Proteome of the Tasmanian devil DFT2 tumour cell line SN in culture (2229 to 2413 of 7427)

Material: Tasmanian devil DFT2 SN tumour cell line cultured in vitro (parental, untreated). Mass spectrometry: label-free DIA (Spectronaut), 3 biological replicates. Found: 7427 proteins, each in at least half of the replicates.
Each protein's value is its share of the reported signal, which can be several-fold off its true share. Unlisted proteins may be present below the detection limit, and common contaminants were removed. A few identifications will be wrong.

{"symbol": "ERC1", "description": "ELKS/RAB6-interacting/CAST family member 1", "abundance (ppm)": 45}
{"symbol": "TNPO3", "description": "Transportin 3", "abundance (ppm)": 45}
{"symbol": "MTARC1", "description": "Mitochondrial amidoxime reducing component 1", "abundance (ppm)": 45}
{"symbol": "CRK", "description": "CRK proto-oncogene, adaptor protein", "abundance (ppm)": 45}
{"symbol": "SMYD5", "description": "Histone-lysine N-trimethyltransferase SMYD5", "abundance (ppm)": 45}
{"symbol": "MME", "description": "Membrane metalloendopeptidase", "abundance (ppm)": 45}
{"symbol": "NT5C2", "description": "5'-nucleotidase, cytosolic II", "abundance (ppm)": 45}
{"symbol": "EXOSC9", "description": "Exosome complex component RRP45", "abundance (ppm)": 45}
{"symbol": "WWTR1", "description": "WW domain containing transcription regulator 1", "abundance (ppm)": 45}
{"symbol": "MRPL22", "description": "Large ribosomal subunit protein uL22m", "abundance (ppm)": 45}
{"symbol": "SBDS", "description": "Ribosome maturation protein SBDS", "abundance (ppm)": 45}
{"symbol": "CDC73", "description": "Cell division cycle 73", "abundance (ppm)": 45}
{"symbol": "NUP188", "description": "Nucleoporin 188", "abundance (ppm)": 45}
{"symbol": "FLAD1", "description": "FAD synthase", "abundance (ppm)": 45}
{"symbol": "ZC3HC1", "description": "Zinc finger C3HC-type containing 1", "abundance (ppm)": 45}
{"symbol": "POGLUT1", "description": "Glycosyl transferase CAP10 domain-containing protein", "abundance (ppm)": 45}
{"symbol": "ARIH1", "description": "RBR-type E3 ubiquitin transferase", "abundance (ppm)": 45}
{"symbol": "FLOT2", "description": "Flotillin", "abundance (ppm)": 44}
{"symbol": "EDEM3", "description": "alpha-1,2-Mannosidase", "abundance (ppm)": 44}
{"symbol": "DYNLL2", "description": "Dynein light chain", "abundance (ppm)": 44}
{"symbol": "SLC4A2", "description": "Anion exchange protein", "abundance (ppm)": 44}
{"symbol": "DDRGK1", "description": "DDRGK domain-containing protein 1", "abundance (ppm)": 44}
{"symbol": "DDX47", "description": "RNA helicase", "abundance (ppm)": 44}
{"symbol": "NDRG3", "description": "NDRG family member 3", "abundance (ppm)": 44}
{"symbol": "PRKAA1", "description": "Acetyl-CoA carboxylase kinase", "abundance (ppm)": 44}
{"symbol": "PAPOLA", "description": "Poly(A) polymerase", "abundance (ppm)": 44}
{"symbol": "TRAPPC6B", "description": "Trafficking protein particle complex 6B", "abundance (ppm)": 44}
{"symbol": "WDFY1", "description": "WD repeat and FYVE domain containing 1", "abundance (ppm)": 44}
{"symbol": "COL6A1", "description": "Collagen type VI alpha 1 chain", "abundance (ppm)": 44}
{"symbol": "NDUFB5", "description": "NADH dehydrogenase [ubiquinone] 1 beta subcomplex subunit 5, mitochondrial", "abundance (ppm)": 44}
{"symbol": "APAF1", "description": "Apoptotic peptidase activating factor 1", "abundance (ppm)": 44}
{"symbol": "CNN3", "description": "Calponin", "abundance (ppm)": 44}
{"symbol": "RBFOX2", "description": "RNA binding protein fox-1 homolog 2", "abundance (ppm)": 44}
{"symbol": "CDC40", "description": "Cell division cycle 40", "abundance (ppm)": 44}
{"symbol": "TJP1", "description": "Tight junction protein 1", "abundance (ppm)": 44}
{"symbol": "LYRM1", "description": "LYR motif containing 1", "abundance (ppm)": 44}
{"symbol": "TTC26", "description": "Intraflagellar transport protein 56", "abundance (ppm)": 44}
{"symbol": "NOC4L", "description": "Nucleolar complex associated 4 homolog", "abundance (ppm)": 44}
{"symbol": "SEC63", "description": "SEC63 homolog, protein translocation regulator", "abundance (ppm)": 44}
{"symbol": "PUM1", "description": "Pumilio RNA binding family member 1", "abundance (ppm)": 44}
{"symbol": "ARVCF", "description": "ARVCF delta catenin family member", "abundance (ppm)": 44}
{"symbol": "SPEN", "description": "Spen family transcriptional repressor", "abundance (ppm)": 44}
{"symbol": "CGGBP1", "description": "CGG triplet repeat binding protein 1", "abundance (ppm)": 44}
{"symbol": "NDUFV2", "description": "NADH:ubiquinone oxidoreductase core subunit V2", "abundance (ppm)": 44}
{"symbol": "EXOC7", "description": "Exocyst complex component 7", "abundance (ppm)": 44}
{"symbol": "SLC30A9", "description": "Proton-coupled zinc antiporter SLC30A9, mitochondrial", "abundance (ppm)": 44}
{"symbol": "PTP4A2", "description": "Protein tyrosine phosphatase 4A2", "abundance (ppm)": 44}
{"symbol": "PCCA", "description": "Propionyl-CoA carboxylase alpha chain, mitochondrial", "abundance (ppm)": 43}
{"symbol": "SMPD4", "description": "Sphingomyelin phosphodiesterase 4", "abundance (ppm)": 43}
{"symbol": "GIPC1", "description": "GIPC PDZ domain containing family member 1", "abundance (ppm)": 43}
{"symbol": "PDXDC1", "description": "Pyridoxal dependent decarboxylase domain containing 1", "abundance (ppm)": 43}
{"symbol": "MRPS18A", "description": "Mitochondrial ribosomal protein S18A", "abundance (ppm)": 43}
{"symbol": "BOLA1", "description": "BolA family member 1", "abundance (ppm)": 43}
{"symbol": "TBC1D13", "description": "TBC1 domain family member 13", "abundance (ppm)": 43}
{"symbol": "MDN1", "description": "Midasin", "abundance (ppm)": 43}
{"symbol": "HACD3", "description": "Very-long-chain (3R)-3-hydroxyacyl-CoA dehydratase", "abundance (ppm)": 43}
{"symbol": "LOC100933747", "description": "NADPH--cytochrome P450 reductase", "abundance (ppm)": 43}
{"symbol": "COX7A2", "description": "Cytochrome c oxidase subunit 7A2", "abundance (ppm)": 43}
{"symbol": "ARHGEF7", "description": "Rho guanine nucleotide exchange factor 7", "abundance (ppm)": 43}
{"symbol": "PELO", "description": "Protein pelota homolog", "abundance (ppm)": 43}
{"symbol": "AGPAT1", "description": "1-acyl-sn-glycerol-3-phosphate acyltransferase", "abundance (ppm)": 43}
{"symbol": "NTMT1", "description": "N-terminal Xaa-Pro-Lys N-methyltransferase 1", "abundance (ppm)": 43}
{"symbol": "VPS13C", "description": "Vacuolar protein sorting 13 homolog C", "abundance (ppm)": 43}
{"symbol": "STXBP3", "description": "Syntaxin binding protein 3", "abundance (ppm)": 43}
{"symbol": "MAN2B2", "description": "Alpha-mannosidase", "abundance (ppm)": 43}
{"symbol": "PDHX", "description": "Dihydrolipoamide acetyltransferase component of pyruvate dehydrogenase complex", "abundance (ppm)": 43}
{"symbol": "ACADS", "description": "Acyl-CoA dehydrogenase short chain", "abundance (ppm)": 43}
{"symbol": "FAM136A", "description": "Protein FAM136A", "abundance (ppm)": 43}
{"symbol": "HEXIM1", "description": "HEXIM P-TEFb complex subunit 1", "abundance (ppm)": 43}
{"symbol": "GPSM2", "description": "G protein signaling modulator 2", "abundance (ppm)": 43}
{"symbol": "A0A7N4NPP8", "description": "Lymphocyte specific protein 1", "abundance (ppm)": 43}
{"symbol": "RPS6KA5", "description": "Ribosomal protein S6 kinase", "abundance (ppm)": 43}
{"symbol": "UQCC2", "description": "Ubiquinol-cytochrome-c reductase complex assembly factor 2", "abundance (ppm)": 43}
{"symbol": "NUSAP1", "description": "Nucleolar and spindle associated protein 1", "abundance (ppm)": 43}
{"symbol": "TRMT10C", "description": "tRNA methyltransferase 10 homolog C", "abundance (ppm)": 43}
{"symbol": "UFD1", "description": "Ubiquitin recognition factor in ER associated degradation 1", "abundance (ppm)": 43}
{"symbol": "GPX8", "description": "Glutathione peroxidase", "abundance (ppm)": 43}
{"symbol": "SHMT1", "description": "Serine hydroxymethyltransferase", "abundance (ppm)": 43}
{"symbol": "SF3A2", "description": "Splicing factor 3a subunit 2", "abundance (ppm)": 43}
{"symbol": "NRF1", "description": "Nuclear respiratory factor 1", "abundance (ppm)": 43}
{"symbol": "STK3", "description": "non-specific serine/threonine protein kinase", "abundance (ppm)": 43}
{"symbol": "PBRM1", "description": "Polybromo 1", "abundance (ppm)": 43}
{"symbol": "SEC24B", "description": "SEC24 homolog B, COPII coat complex component", "abundance (ppm)": 43}
{"symbol": "CCDC158", "description": "Coiled-coil domain containing 158", "abundance (ppm)": 43}
{"symbol": "CEBPZ", "description": "CCAAT-binding factor domain-containing protein", "abundance (ppm)": 43}
{"symbol": "MRPL16", "description": "Large ribosomal subunit protein uL16m", "abundance (ppm)": 43}
{"symbol": "TES", "description": "Testin", "abundance (ppm)": 43}
{"symbol": "OXA1L", "description": "OXA1L mitochondrial inner membrane protein", "abundance (ppm)": 43}
{"symbol": "SLK", "description": "non-specific serine/threonine protein kinase", "abundance (ppm)": 42}
{"symbol": "RCL1", "description": "RNA terminal phosphate cyclase like 1", "abundance (ppm)": 42}
{"symbol": "LEMD2", "description": "Man1/Src1 C-terminal domain-containing protein", "abundance (ppm)": 42}
{"symbol": "SYNE1", "description": "Spectrin repeat containing nuclear envelope protein 1", "abundance (ppm)": 42}
{"symbol": "MRPL49", "description": "Large ribosomal subunit protein mL49", "abundance (ppm)": 42}
{"symbol": "MED17", "description": "Mediator of RNA polymerase II transcription subunit 17", "abundance (ppm)": 42}
{"symbol": "EPS15", "description": "Epidermal growth factor receptor pathway substrate 15", "abundance (ppm)": 42}
{"symbol": "ANKHD1", "description": "Ankyrin repeat and KH domain containing 1", "abundance (ppm)": 42}
{"symbol": "SFXN5", "description": "FIP-RBD domain-containing protein", "abundance (ppm)": 42}
{"symbol": "TRAPPC1", "description": "Trafficking protein particle complex subunit", "abundance (ppm)": 42}
{"symbol": "WDR26", "description": "WD repeat domain 26", "abundance (ppm)": 42}
{"symbol": "ABCF3", "description": "ATP binding cassette subfamily F member 3", "abundance (ppm)": 42}
{"symbol": "ELOC", "description": "Elongin-C", "abundance (ppm)": 42}
{"symbol": "LOC100925560", "description": "5'-nucleotidase domain containing 2", "abundance (ppm)": 42}
{"symbol": "MAD2L1", "description": "Mitotic arrest deficient 2 like 1", "abundance (ppm)": 42}
{"symbol": "NUB1", "description": "Negative regulator of ubiquitin like proteins 1", "abundance (ppm)": 42}
{"symbol": "SEPTIN8", "description": "Septin", "abundance (ppm)": 42}
{"symbol": "POLR2G", "description": "DNA-directed RNA polymerase subunit", "abundance (ppm)": 42}
{"symbol": "AKAP1", "description": "A-kinase anchoring protein 1", "abundance (ppm)": 42}
{"symbol": "CDC42EP1", "description": "CDC42 effector protein 1", "abundance (ppm)": 42}
{"symbol": "CTSA", "description": "Carboxypeptidase", "abundance (ppm)": 42}
{"symbol": "MMGT1", "description": "Membrane magnesium transporter", "abundance (ppm)": 42}
{"symbol": "A0A7N4PM80", "description": "PWWP domain-containing protein", "abundance (ppm)": 42}
{"symbol": "OSBPL9", "description": "Oxysterol-binding protein", "abundance (ppm)": 42}
{"symbol": "RNASEH2B", "description": "Ribonuclease H2 subunit B", "abundance (ppm)": 42}
{"symbol": "NIPBL", "description": "Nipped-B protein", "abundance (ppm)": 42}
{"symbol": "JPT1", "description": "Jupiter microtubule associated homolog 1", "abundance (ppm)": 42}
{"symbol": "NHLRC2", "description": "NHL repeat containing 2", "abundance (ppm)": 42}
{"symbol": "RBBP7", "description": "RB binding protein 7, chromatin remodeling factor", "abundance (ppm)": 42}
{"symbol": "CAMK2G", "description": "calcium/calmodulin-dependent protein kinase", "abundance (ppm)": 42}
{"symbol": "PUM3", "description": "PUM-HD domain-containing protein", "abundance (ppm)": 42}
{"symbol": "SMAP2", "description": "Small ArfGAP2", "abundance (ppm)": 42}
{"symbol": "PSEN1", "description": "Presenilin", "abundance (ppm)": 42}
{"symbol": "NELFCD", "description": "Negative elongation factor complex member C/D", "abundance (ppm)": 42}
{"symbol": "PPP4R2", "description": "Protein phosphatase 4 regulatory subunit 2", "abundance (ppm)": 42}
{"symbol": "WDR12", "description": "Ribosome biogenesis protein WDR12", "abundance (ppm)": 42}
{"symbol": "TK2", "description": "Thymidine kinase 2", "abundance (ppm)": 42}
{"symbol": "ADHFE1", "description": "Hydroxyacid-oxoacid transhydrogenase, mitochondrial", "abundance (ppm)": 42}
{"symbol": "NUFIP1", "description": "C2H2-type domain-containing protein", "abundance (ppm)": 42}
{"symbol": "WASHC1", "description": "WH2 domain-containing protein", "abundance (ppm)": 42}
{"symbol": "CCDC47", "description": "PAT complex subunit CCDC47", "abundance (ppm)": 42}
{"symbol": "PDP1", "description": "Pyruvate dehydrogenase phosphatase catalytic subunit 1", "abundance (ppm)": 42}
{"symbol": "CHUK", "description": "Inhibitor of nuclear factor kappa-B kinase subunit alpha", "abundance (ppm)": 42}
{"symbol": "TBC1D15", "description": "TBC1 domain family member 15", "abundance (ppm)": 42}
{"symbol": "PCYT2", "description": "ethanolamine-phosphate cytidylyltransferase", "abundance (ppm)": 41}
{"symbol": "UBE2K", "description": "E2 ubiquitin-conjugating enzyme", "abundance (ppm)": 41}
{"symbol": "BABAM2", "description": "BRISC and BRCA1-A complex member 2", "abundance (ppm)": 41}
{"symbol": "PPP6R3", "description": "Protein phosphatase 6 regulatory subunit 3", "abundance (ppm)": 41}
{"symbol": "MMP15", "description": "Matrix metallopeptidase 15", "abundance (ppm)": 41}
{"symbol": "SPPL2A", "description": "Signal peptide peptidase like 2A", "abundance (ppm)": 41}
{"symbol": "ND4", "description": "NADH-ubiquinone oxidoreductase chain 4", "abundance (ppm)": 41}
{"symbol": "MAOA", "description": "Amine oxidase", "abundance (ppm)": 41}
{"symbol": "PDK1", "description": "Protein-serine/threonine kinase", "abundance (ppm)": 41}
{"symbol": "MRPL4", "description": "Mitochondrial ribosomal protein L4", "abundance (ppm)": 41}
{"symbol": "NUP37", "description": "Nucleoporin 37", "abundance (ppm)": 41}
{"symbol": "TIMM29", "description": "Translocase of inner mitochondrial membrane 29", "abundance (ppm)": 41}
{"symbol": "ACSL4", "description": "AMP-dependent synthetase/ligase domain-containing protein", "abundance (ppm)": 41}
{"symbol": "EPHB2", "description": "receptor protein-tyrosine kinase", "abundance (ppm)": 41}
{"symbol": "NEMP1", "description": "Nuclear envelope integral membrane protein 1", "abundance (ppm)": 41}
{"symbol": "HIP1", "description": "Huntingtin interacting protein 1", "abundance (ppm)": 41}
{"symbol": "NELFB", "description": "Negative elongation factor complex member B", "abundance (ppm)": 41}
{"symbol": "PPIP5K2", "description": "Inositol hexakisphosphate and diphosphoinositol-pentakisphosphate kinase", "abundance (ppm)": 41}
{"symbol": "PLRG1", "description": "Pleiotropic regulator 1", "abundance (ppm)": 41}
{"symbol": "UST", "description": "Uronyl 2-sulfotransferase", "abundance (ppm)": 41}
{"symbol": "SLC35F6", "description": "Solute carrier family 35 member F6", "abundance (ppm)": 41}
{"symbol": "COX1", "description": "Cytochrome c oxidase subunit 1", "abundance (ppm)": 41}
{"symbol": "PDXK", "description": "Pyridoxal kinase", "abundance (ppm)": 41}
{"symbol": "TSPAN13", "description": "Tetraspanin 13", "abundance (ppm)": 41}
{"symbol": "MSI2", "description": "Musashi RNA binding protein 2", "abundance (ppm)": 41}
{"symbol": "LMO7", "description": "LIM domain 7", "abundance (ppm)": 41}
{"symbol": "LOC100922607", "description": "Cytochrome b5 heme-binding domain-containing protein", "abundance (ppm)": 41}
{"symbol": "H6PD", "description": "Hexose-6-phosphate dehydrogenase/glucose 1-dehydrogenase", "abundance (ppm)": 41}
{"symbol": "PAK1", "description": "non-specific serine/threonine protein kinase", "abundance (ppm)": 41}
{"symbol": "MRPL47", "description": "Large ribosomal subunit protein uL29m", "abundance (ppm)": 41}
{"symbol": "SETD3", "description": "protein-histidine N-methyltransferase", "abundance (ppm)": 41}
{"symbol": "EXOSC3", "description": "Ribosomal RNA-processing protein 40", "abundance (ppm)": 41}
{"symbol": "LOC100932522", "description": "Tubulin alpha chain", "abundance (ppm)": 41}
{"symbol": "PTPN12", "description": "protein-tyrosine-phosphatase", "abundance (ppm)": 41}
{"symbol": "ABLIM1", "description": "Actin binding LIM protein 1", "abundance (ppm)": 41}
{"symbol": "PPP4R3A", "description": "Serine/threonine-protein phosphatase 4 regulatory subunit 3-like central domain-containing protein", "abundance (ppm)": 41}
{"symbol": "TSPAN15", "description": "Tetraspanin 15", "abundance (ppm)": 40}
{"symbol": "LACTB", "description": "Lactamase beta", "abundance (ppm)": 40}
{"symbol": "SLC16A1", "description": "Solute carrier family 16 member 1", "abundance (ppm)": 40}
{"symbol": "AGFG1", "description": "ArfGAP with FG repeats 1", "abundance (ppm)": 40}
{"symbol": "TUBGCP3", "description": "Gamma-tubulin complex component", "abundance (ppm)": 40}
{"symbol": "LOC100930244", "description": "Carboxymuconolactone decarboxylase-like domain-containing protein", "abundance (ppm)": 40}
{"symbol": "PHF6", "description": "PHD finger protein 6", "abundance (ppm)": 40}
{"symbol": "VPS18", "description": "Vacuolar protein sorting-associated protein 18 homolog", "abundance (ppm)": 40}
{"symbol": "DHX30", "description": "RNA helicase", "abundance (ppm)": 40}
{"symbol": "PRPF4B", "description": "Serine/threonine-protein kinase PRP4 homolog", "abundance (ppm)": 40}
{"symbol": "TPRKB", "description": "EKC/KEOPS complex subunit TPRKB", "abundance (ppm)": 40}
{"symbol": "LAMP2", "description": "Lysosomal associated membrane protein 2", "abundance (ppm)": 40}
{"symbol": "MYO6", "description": "Unconventional myosin-VI", "abundance (ppm)": 40}
{"symbol": "IKBIP", "description": "IKBKB interacting protein", "abundance (ppm)": 40}
{"symbol": "PPP1R14B", "description": "Protein phosphatase 1 regulatory subunit 14", "abundance (ppm)": 40}
{"symbol": "SF3B6", "description": "Splicing factor 3b subunit 6", "abundance (ppm)": 40}
{"symbol": "LCMT1", "description": "Leucine carboxyl methyltransferase 1", "abundance (ppm)": 40}